RAB18 RAB18, member RAS oncogene family, Chlorocebus sabaeus [A0A0D9RH60]

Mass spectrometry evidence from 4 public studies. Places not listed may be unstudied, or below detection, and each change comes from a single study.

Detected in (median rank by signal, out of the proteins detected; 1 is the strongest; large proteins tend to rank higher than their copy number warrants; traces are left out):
• COS-7 cells | #1300 of 7900 (1 study)
• Vero E6 cells | #1400 of 5100 (2 studies, 930 to 1800)
• Vero E6 cells (Chlorocebus sabaeus with Severe acute respiratory syndrome coronavirus 2) | #1700 of 4400 (3 studies, 1400 to 2200)